Oryza sativa Os09g0297100 protein (Os09g0297100)

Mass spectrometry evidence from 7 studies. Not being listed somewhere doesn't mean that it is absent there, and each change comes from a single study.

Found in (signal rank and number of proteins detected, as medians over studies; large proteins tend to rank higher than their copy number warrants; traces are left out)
- cultured cells | #750 of 1900 (1 study)
- seedling | #1100 of 4200 (1 study)
- shoot | #1100 of 4300 (1 study)
- shoot (Oryza sativa with Rhizoctonia solani) | #1200 of 4300 (1 study)
- seed | #1400 of 6000 (1 study)
- leaf | #2200 of 7700 (4 studies, 1400 to 3400)